== TTC39A – Tetratricopeptide repeat domain 39A in Sus scrofa ==

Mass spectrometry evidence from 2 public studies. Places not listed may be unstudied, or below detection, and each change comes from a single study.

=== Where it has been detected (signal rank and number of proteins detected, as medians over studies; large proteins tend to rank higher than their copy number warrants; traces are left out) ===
* stomach fundus	rank 680 of 2400 (1 study)
* stomach pylorus	rank 1600 of 3000 (1 study)
* distal colon	rank 1800 of 3200 (1 study)
* pancreas	rank 4400 of 6900 (1 study)